# Small molecules identified in Pu'er tea (Camellia sinensis) by LC-MS/MS

Pu'er is a tea from Yunnan made from Camellia sinensis leaves. Some Pu'er is aged or fermented with microbes, which alters the leaf chemistry. Ethanol extracts were profiled by reversed-phase LC-MS/MS in positive mode, and compounds were named by library matching of fragment spectra.

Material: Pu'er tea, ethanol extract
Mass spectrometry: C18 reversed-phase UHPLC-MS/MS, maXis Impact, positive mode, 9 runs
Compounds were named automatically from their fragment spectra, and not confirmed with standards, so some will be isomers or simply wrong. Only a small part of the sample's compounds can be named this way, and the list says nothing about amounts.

Theobromine: found in 9 of 9 runs; Guanine: found in 8 of 9 runs; Epigallocatechin: found in 4 of 9 runs; Adenine: found in 2 of 9 runs.

Theobromine and the catechin epigallocatechin are typical tea constituents. The purine bases guanine and adenine are also present and may come from breakdown of nucleic acids.